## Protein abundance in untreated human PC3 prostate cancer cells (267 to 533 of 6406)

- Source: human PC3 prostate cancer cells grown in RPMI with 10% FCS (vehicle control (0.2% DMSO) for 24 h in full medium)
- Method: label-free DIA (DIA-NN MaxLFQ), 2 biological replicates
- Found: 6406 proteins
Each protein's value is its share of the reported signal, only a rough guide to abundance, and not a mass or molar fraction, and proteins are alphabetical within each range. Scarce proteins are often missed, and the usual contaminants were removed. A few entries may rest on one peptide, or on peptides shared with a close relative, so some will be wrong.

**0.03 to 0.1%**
gene name	name
ABCB6	ATP-binding cassette sub-family B member 6
ACAT1	Acetyl-CoA acetyltransferase, mitochondrial
ACLY	ATP-citrate synthase
ACTG2	Actin, gamma-enteric smooth muscle
ACTR3	Actin-related protein 3
ADO	2-aminoethanethiol dioxygenase
AK1	Adenylate kinase isoenzyme 1
AK2	Adenylate kinase 2, mitochondrial
ANXA6	Annexin A6
ANXA8L1	Annexin A8-like protein 1
APEX1	DNA repair nuclease/redox regulator APEX1
API5	Apoptosis inhibitor 5
APRT	Adenine phosphoribosyltransferase
ARF1	ADP-ribosylation factor 1
ARF4	ADP-ribosylation factor 4
ARL3	ADP-ribosylation factor-like protein 3
ARPC4	Actin-related protein 2/3 complex subunit 4
ATIC	Bifunctional purine biosynthesis protein ATIC
ATP5MG	ATP synthase F(0) complex subunit g, mitochondrial
ATP5PB	ATP synthase peripheral stalk subunit b, mitochondrial
ATXN2L	Ataxin-2-like protein
BAG6	Large proline-rich protein BAG6
BLTP2	Bridge-like lipid transfer protein family member 2
BZW1	eIF5-mimic protein 2
C11orf68	UPF0696 protein C11orf68
C1QBP	Complement component 1 Q subcomponent-binding protein, mitochondrial
CACYBP	Calcyclin-binding protein
CALR	Calreticulin
CAP1	Adenylyl cyclase-associated protein 1
CAPZB	F-actin-capping protein subunit beta
CAT	Catalase
CBX3	Chromobox protein homolog 3
CCT2	T-complex protein 1 subunit beta
CCT5	T-complex protein 1 subunit epsilon
CHMP2A	Charged multivesicular body protein 2a
CHMP2B	Charged multivesicular body protein 2b
CHMP4B	Charged multivesicular body protein 4b
CKAP4	Cytoskeleton-associated protein 4
CKB	Creatine kinase B-type
CLINT1	Clathrin interactor 1
CMBL	Carboxymethylenebutenolidase homolog
CMPK1	UMP-CMP kinase
CNN3	Calponin-3
CORO1C	Coronin-1C
COTL1	Coactosin-like protein
COX4I1	Cytochrome c oxidase subunit 4 isoform 1, mitochondrial
CRY1	Cryptochrome-1
DARS1	Aspartate--tRNA ligase, cytoplasmic
DCTN2	Dynactin subunit 2
DDB1	DNA damage-binding protein 1
DDOST	Dolichyl-diphosphooligosaccharide--protein glycosyltransferase 48 kDa subunit
DDX39B	Spliceosome RNA helicase DDX39B
DDX3X	ATP-dependent RNA helicase DDX3X
DECR1	2,4-dienoyl-CoA reductase [(3E)-enoyl-CoA-producing], mitochondrial
DENR	Density-regulated protein
DHX9	ATP-dependent RNA helicase A
DLD	Dihydrolipoyl dehydrogenase, mitochondrial
DNAJA1	DnaJ homolog subfamily A member 1
DNAJB1	DnaJ homolog subfamily B member 1
DNAJC9	DnaJ homolog subfamily C member 9
DTYMK	Thymidylate kinase
DYNC1H1	Cytoplasmic dynein 1 heavy chain 1
EHD1	EH domain-containing protein 1
EIF2S3	Eukaryotic translation initiation factor 2 subunit 3
EIF3E	Eukaryotic translation initiation factor 3 subunit E
EIF3F	Eukaryotic translation initiation factor 3 subunit F
EIF3J	Eukaryotic translation initiation factor 3 subunit J
EIF4B	Eukaryotic translation initiation factor 4B
EIF4G1	Eukaryotic translation initiation factor 4 gamma 1
EIF4G2	Eukaryotic translation initiation factor 4 gamma 2
EIF5	Eukaryotic translation initiation factor 5
EIF6	Eukaryotic translation initiation factor 6
ELAVL1	ELAV-like protein 1
EMD	Emerin
EML6	Echinoderm microtubule-associated protein-like 6
EPRS1	Bifunctional glutamate/proline--tRNA ligase
ERGIC3	Endoplasmic reticulum-Golgi intermediate compartment protein 3
ERO1A	ERO1-like protein alpha
ERP29	Endoplasmic reticulum resident protein 29
ETFB	Electron transfer flavoprotein subunit beta
EWSR1	RNA-binding protein EWS
EZR	Ezrin
FAM98B	Protein FAM98B
FASN	Fatty acid synthase
FKBP1A	Peptidyl-prolyl cis-trans isomerase FKBP1A
FKBP3	Peptidyl-prolyl cis-trans isomerase FKBP3
FLNC	Filamin-C
FUBP1	Far upstream element-binding protein 1
G6PD	Glucose-6-phosphate 1-dehydrogenase
GATD3	Glutamine amidotransferase-like class 1 domain-containing protein 3, mitochondrial
GET3	ATPase GET3
GFUS	GDP-L-fucose synthase
GLO1	Lactoylglutathione lyase
GLRX3	Glutaredoxin-3
GNA13	Guanine nucleotide-binding protein subunit alpha-13
GOT2	Aspartate aminotransferase, mitochondrial
GPKOW	G-patch domain and KOW motifs-containing protein
H2AC21	Histone H2A type 2-B
H2AZ1/H2AZ2	Histone H2A.Z
HADHB	Trifunctional enzyme subunit beta, mitochondrial
HDGF	Hepatoma-derived growth factor
HIC2	Hypermethylated in cancer 2 protein
HK1	Hexokinase-1
HLA-A	HLA class I histocompatibility antigen, A alpha chain
HMGB3	High mobility group protein B3
HNRNPA0	Heterogeneous nuclear ribonucleoprotein A0
HNRNPF	Heterogeneous nuclear ribonucleoprotein F
HNRNPH3	Heterogeneous nuclear ribonucleoprotein H3
HNRNPL	Heterogeneous nuclear ribonucleoprotein L
HNRNPR	Heterogeneous nuclear ribonucleoprotein R
HPRT1	Hypoxanthine-guanine phosphoribosyltransferase
HSPA4	Heat shock 70 kDa protein 4
HSPE1	10 kDa heat shock protein, mitochondrial
HSPH1	Heat shock protein 105 kDa
HYOU1	Hypoxia up-regulated protein 1
ILF2	Interleukin enhancer-binding factor 2
IMPDH2	Inosine-5'-monophosphate dehydrogenase 2
IPO5	Importin-5
IPO7	Importin-7
ISG15	Ubiquitin-like protein ISG15
ITGA3	Integrin alpha-3
JPT1	Jupiter microtubule associated homolog 1
KATNAL2	Katanin p60 ATPase-containing subunit A-like 2
LGALS3	Galectin-3
LMAN2	Vesicular integral-membrane protein VIP36
LMNB1	Lamin-B1
LRPPRC	Leucine-rich PPR motif-containing protein, mitochondrial
LRRC47	Leucine-rich repeat-containing protein 47
MAPK1	Mitogen-activated protein kinase 1
MAT2A	S-adenosylmethionine synthase isoform type-2
MAVS	Mitochondrial antiviral-signaling protein
MSN	Moesin
MTDH	Protein LYRIC
MYDGF	Myeloid-derived growth factor
MYH9	Myosin-9
MYOF	Myoferlin
NAP1L1	Nucleosome assembly protein 1-like 1
NAXE	NAD(P)H-hydrate epimerase
NPEPPS	Puromycin-sensitive aminopeptidase
NSF	Vesicle-fusing ATPase
NUDC	Nuclear migration protein nudC
NUDT21	Cleavage and polyadenylation specificity factor subunit 5
OLA1	Obg-like ATPase 1
OTUB1	Ubiquitin thioesterase OTUB1
P4HA1	Prolyl 4-hydroxylase subunit alpha-1
PA2G4	Proliferation-associated protein 2G4
PAFAH1B2	Platelet-activating factor acetylhydrolase IB subunit alpha2
PAIP1	Polyadenylate-binding protein-interacting protein 1
PAK2	Serine/threonine-protein kinase PAK 2
PCMT1	Protein-L-isoaspartate(D-aspartate) O-methyltransferase
PDCD10	Programmed cell death protein 10
PDCD6IP	Programmed cell death 6-interacting protein
PDIA4	Protein disulfide-isomerase A4
PFDN5	Prefoldin subunit 5
PGM1	Phosphoglucomutase-1
PGRMC1	Membrane-associated progesterone receptor component 1
PHB1	Prohibitin 1
PHB2	Prohibitin-2
PPP2R1A	Serine/threonine-protein phosphatase 2A 65 kDa regulatory subunit A alpha isoform
PQBP1	Polyglutamine-binding protein 1
PRDX3	Thioredoxin-dependent peroxide reductase, mitochondrial
PRPF19	Pre-mRNA-processing factor 19
PSMA2	Proteasome subunit alpha type-2
PSMA5	Proteasome subunit alpha type-5
PSMA6	Proteasome subunit alpha type-6
PSMB1	Proteasome subunit beta type-1
PSMB4	Proteasome subunit beta type-4
PSMB6	Proteasome subunit beta type-6
PSMB7	Proteasome subunit beta type-7
PSMC1	26S proteasome regulatory subunit 4
PSMC2	26S proteasome regulatory subunit 7
PSMC6	26S proteasome regulatory subunit 10B
PSMD2	26S proteasome non-ATPase regulatory subunit 2
PSMD7	26S proteasome non-ATPase regulatory subunit 7
PSMD8	26S proteasome non-ATPase regulatory subunit 8
PSMD9	26S proteasome non-ATPase regulatory subunit 9
PSME2	Proteasome activator complex subunit 2
PTGES3	Prostaglandin E synthase 3
PTPN21	Tyrosine-protein phosphatase non-receptor type 21
QKI	KH domain-containing RNA-binding protein QKI
RAB10	Ras-related protein Rab-10
RAB7A	Ras-related protein Rab-7a
RAD23B	UV excision repair protein RAD23 homolog B
RALY	RNA-binding protein Raly
RANBP1	Ran-specific GTPase-activating protein
RAP1A	Ras-related protein Rap-1A
RBM8A	RNA-binding protein 8A
REEP5	Receptor expression-enhancing protein 5
RHOA	Transforming protein RhoA
RNH1	Ribonuclease inhibitor
RPA2	Replication protein A 32 kDa subunit
RPL14	Large ribosomal subunit protein eL14
RPL15	Large ribosomal subunit protein eL15
RPL17	Large ribosomal subunit protein uL22
RPL18	Large ribosomal subunit protein eL18
RPL19	Large ribosomal subunit protein eL19
RPL27	Large ribosomal subunit protein eL27
RPL27A	Large ribosomal subunit protein uL15
RPL3	Large ribosomal subunit protein uL3
RPL31	Large ribosomal subunit protein eL31
RPL7	Large ribosomal subunit protein uL30
RPLP1	Large ribosomal subunit protein P1
RPN1	Dolichyl-diphosphooligosaccharide--protein glycosyltransferase subunit 1
RPS11	Small ribosomal subunit protein uS17
RPS15	Small ribosomal subunit protein uS19
RPS19	Small ribosomal subunit protein eS19
RPS23	Small ribosomal subunit protein uS12
RPS27	Small ribosomal subunit protein eS27
RPS6	Small ribosomal subunit protein eS6
RSL1D1	Ribosomal L1 domain-containing protein 1
RTN4	Reticulon-4
S100A9	Protein S100-A9
SAP18	Histone deacetylase complex subunit SAP18
SEC22B	Vesicle-trafficking protein SEC22b
SEC24C	Protein transport protein Sec24C
SFXN1	Sideroflexin-1
SNRPA	U1 small nuclear ribonucleoprotein A
SNRPA1	U2 small nuclear ribonucleoprotein A'
SNRPB/SNRPN	Small nuclear ribonucleoprotein-associated proteins B and B'
SNRPC	U1 small nuclear ribonucleoprotein C
SRM	Spermidine synthase
SSB	Lupus La protein
STAU1	Double-stranded RNA-binding protein Staufen homolog 1
SUB1	Activated RNA polymerase II transcriptional coactivator p15
SYNCRIP	Heterogeneous nuclear ribonucleoprotein Q
SYPL1	Synaptophysin-like protein 1
TAF15	TATA-binding protein-associated factor 2N
TARS1	Threonine--tRNA ligase 1, cytoplasmic
TCP1	T-complex protein 1 subunit alpha
TFG	Protein TFG
TFRC	Transferrin receptor protein 1
TGM2	Protein-glutamine gamma-glutamyltransferase 2
TMED10	Transmembrane emp24 domain-containing protein 10
TMX1	Thioredoxin-related transmembrane protein 1
TNPO1	Transportin-1
TOMM34	Mitochondrial import receptor subunit TOM34
TOMM70	Mitochondrial import receptor subunit TOM70
TTC1	Tetratricopeptide repeat protein 1
TUBB6	Tubulin beta-6 chain
TXNDC12	Thioredoxin domain-containing protein 12
TXNDC17	Thioredoxin domain-containing protein 17
TXNDC5	Thioredoxin domain-containing protein 5
TXNL1	Thioredoxin-like protein 1
TYMS	Thymidylate synthase
UAP1	UDP-N-acetylhexosamine pyrophosphorylase
UBE2M	NEDD8-conjugating enzyme Ubc12
UBE2V1	Ubiquitin-conjugating enzyme E2 variant 1
UBE2Z	Ubiquitin-conjugating enzyme E2 Z
UBQLN1	Ubiquilin-1
UQCRC1	Cytochrome b-c1 complex subunit 1, mitochondrial
USP14	Ubiquitin carboxyl-terminal hydrolase 14
VAT1	Synaptic vesicle membrane protein VAT-1 homolog
VCP	Transitional endoplasmic reticulum ATPase
VDAC1	Non-selective voltage-gated ion channel VDAC1
VMA21	Vacuolar ATPase assembly integral membrane protein VMA21
WDR1	WD repeat-containing protein 1
XRCC5	X-ray repair cross-complementing protein 5
XRCC6	X-ray repair cross-complementing protein 6
YWHAH	14-3-3 protein eta
ZNF185	Zinc finger protein 185

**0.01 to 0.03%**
gene	name
ADK	Adenosine kinase
APOE	Apolipoprotein E
EPHA2	Ephrin type-A receptor 2
MARCKSL1	MARCKS-related protein
PSMC4	26S proteasome regulatory subunit 6B
RPS17	Small ribosomal subunit protein eS17
TLN1	Talin-1